Homo sapiens GANC, Neutral alpha-glucosidase C

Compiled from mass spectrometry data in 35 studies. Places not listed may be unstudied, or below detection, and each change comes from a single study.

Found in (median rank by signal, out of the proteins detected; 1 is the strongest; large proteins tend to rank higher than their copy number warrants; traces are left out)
anterior lens capsule	#2300 of 5500 (1 study)
JeKo-1 cells	#2400 of 5500 (1 study)
liver	#3300 of 7500 (2 studies, 1400 to 5100)
BeWo b30 cells	#2700 of 4000 (1 study)
cerebral organoids	#3600 of 6100 (1 study)
SUM159PT cells	#3500 of 5600 (1 study)
urothelial cells	#4200 of 7500 (1 study)
HaCaT cells	#4000 of 6600 (1 study)
HaCaT cells (Homo sapiens with Human alphaherpesvirus 1)	#4000 of 6600 (1 study)
urothelial cells (Homo sapiens with BK polyomavirus)	#4300 of 7500 (1 study)
renal proximal tubular epithelial cells	#4500 of 7500 (1 study)
renal proximal tubular epithelial cells (Homo sapiens with BK polyomavirus)	#4600 of 7500 (1 study)
NCI-H929 cells	#4900 of 8500 (1 study)
mesenchymal stem cells	#4200 of 6300 (1 study)
GSC456 glioblastoma stem cells	#4500 of 7000 (1 study)
organotypic epidermis	#4400 of 6700 (1 study)
MM.1S cells	#5000 of 8300 (1 study)
mesangial cells	#4500 of 6800 (1 study)
kidney tubular epithelial cells	#5400 of 9200 (1 study)
HEK293 cells	#5500 of 8500 (2 studies, 5300 to 5600)
MCF10A cells	#5200 of 7500 (2 studies, 3900 to 6500)
Merkel cell carcinoma xenograft tumor (Homo sapiens with Mus musculus)	#6400 of 11000 (1 study)
NALM-6 cells	#5600 of 8100 (1 study)
JJN-3 cells	#5900 of 8400 (1 study)
MDA-MB-231 cells	#6300 of 9400 (1 study)

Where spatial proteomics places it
cytosol, including cytoskeleton	HCC827 cells, NCI-H322 cells, U251 cells
nucleus	NCI-H1568 cells, NCI-H2009 cells, NCI-H727 cells

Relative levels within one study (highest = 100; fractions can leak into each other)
HCC1569 cells 100, HCC70 cells 75, HCC1954 cells 52, HCC1187 cells 45, down to MCF7 cells 29
COG-LL-402h cells 100, COG-LL-355h cells 73, SUP-B15 cells 71, CCRF-SB cells 60, down to DND-41 cells 18
fractions of HEK293T cells: REEP5-positive ER membrane vesicles 100, microsomes 15, whole 5

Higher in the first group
embryoid body differentiation vs undifferentiated stem cells — embryoid bodies differentiated from human HS980 embryonic stem cells vs human HS980 embryonic stem cells — 1.3-fold (n=3)
day 4 vs day 0 of neuronal differentiation — H9 human embryonic stem cells differentiating into induced neurons by NGN2 induction — 1.8-fold (n=2)
day 6 vs day 0 of neuronal differentiation — H9 human embryonic stem cells differentiating into induced neurons by NGN2 induction — 1.9-fold (n=2)
day 8 vs day 0 of neuronal differentiation — H9 human embryonic stem cells differentiating into induced neurons by NGN2 induction — 2-fold (n=2)
day 10 vs day 0 of neuronal differentiation — H9 human embryonic stem cells differentiating into induced neurons by NGN2 induction — 2.1-fold (n=2)
day 12 vs day 0 of neuronal differentiation — H9 human embryonic stem cells differentiating into induced neurons by NGN2 induction — 2.3-fold (n=2)
passage 0 vs day 17 of differentiation — human induced pluripotent stem cells differentiated into keratinocytes in culture — 1.8-fold (n=5)
palbociclib (7 days) vs DMSO, in serum-containing medium — human MDA-MB-231 breast cancer cells — 1.4-fold (n=2)
palbociclib (7 days) vs DMSO, serum-free medium for the last 24 h — human MDA-MB-231 breast cancer cells — 1.4-fold (n=3)

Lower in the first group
EBV infection (2 days) vs uninfected — primary B cells isolated from human peripheral blood and cultured — 1.6-fold (n=3)
EBV infection (4 days) vs uninfected — primary B cells isolated from human peripheral blood and cultured — 2.7-fold (n=3)
EBV infection (7 days) vs uninfected — primary B cells isolated from human peripheral blood and cultured — 2.8-fold (n=3)
EBV infection (14 days) vs uninfected — primary B cells isolated from human peripheral blood and cultured — 3.1-fold (n=3)
EBV infection (28 days) vs uninfected — primary B cells isolated from human peripheral blood and cultured — 2.9-fold (n=3)
embryoid body differentiation vs undifferentiated stem cells — embryoid bodies differentiated from human H9 embryonic stem cells vs human H9 embryonic stem cells — 1.7-fold (n=3)
invasive carcinoma vs FOXJ1-negative epithelium — laser-microdissected epithelial cells from human fallopian tube lesions and high-grade serous carcinoma — 2.1-fold (n=6)
replicative senescent vs proliferative, both ATP-supplemented — NP-40-soluble fraction of human IMR90 lung fibroblasts — 1.6-fold (n=4)
replicative senescence vs proliferative cells — human IMR90 lung fibroblasts — quantified only in Proliferative (n=4)
replicative senescence vs proliferative — human IMR90 lung fibroblasts — 1.7-fold (n=4)
replicative senescence vs proliferative, both treated with 8 uM Bortezomib for 4 h — human IMR90 lung fibroblasts — 2.3-fold (n=4)

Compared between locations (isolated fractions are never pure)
nucleus vs cytosol, resting cells — Homo sapiens CD4+ T cells — 2.5-fold lower (n=3)
membrane/organelle fraction vs cytosol, resting cells — Homo sapiens CD4+ T cells — 2-fold lower (n=3)